# Drosophila melanogaster Sucb (Succinate--CoA ligase)

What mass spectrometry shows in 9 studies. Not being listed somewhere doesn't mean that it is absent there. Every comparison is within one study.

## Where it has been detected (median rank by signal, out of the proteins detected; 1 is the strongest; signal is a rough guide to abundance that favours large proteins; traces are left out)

- S2R+ cells	no. 380 of 4200 (1 study)
- head	no. 810 of 5300 (1 study)
- whole body	no. 710 of 3100 (1 study)
- male accessory gland	no. 660 of 1500 (1 study)
- S2 cells	no. 740 of 1400 (1 study)
- testis	no. 1500 of 5700 (1 study)
- S2 cells (Drosophila melanogaster with Cricket paralysis virus)	no. 760 of 1400 (1 study)
- midgut	no. 1600 of 2400 (1 study)

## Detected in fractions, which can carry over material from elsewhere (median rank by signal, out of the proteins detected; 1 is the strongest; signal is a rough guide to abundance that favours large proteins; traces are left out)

- L2-4 cells, membranes	no. 530 of 3900 (1 study)
- L2-4 cells, soluble nuclear extract	no. 760 of 3800 (1 study)
- L2-4 cells, chromatin	no. 880 of 3400 (1 study)

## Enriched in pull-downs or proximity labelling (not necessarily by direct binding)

- Golgi Mgat2-TurboID vs cytosolic V5-TurboID labeling — NeutrAvidin pull-downs of biotinylated proteins from fat body of Drosophila melanogaster larvae 6 h after wing imaginal disc ablation — 2.8× (n=3)
- ER BirA*G3-ER vs cytosolic V5-TurboID labeling — NeutrAvidin pull-downs of biotinylated proteins from fat body of Drosophila melanogaster larvae 6 h after wing imaginal disc ablation — 2.6× (n=3)
- Golgi Mgat2-TurboID vs cytosolic V5-TurboID labeling — NeutrAvidin pull-downs of biotinylated proteins from fat body of Drosophila melanogaster larvae 0 h after wing imaginal disc ablation — 2.5× (n=3)
- ER BirA*G3-ER vs cytosolic V5-TurboID labeling — NeutrAvidin pull-downs of biotinylated proteins from fat body of Drosophila melanogaster larvae 0 h after wing imaginal disc ablation — 2.5× (n=3)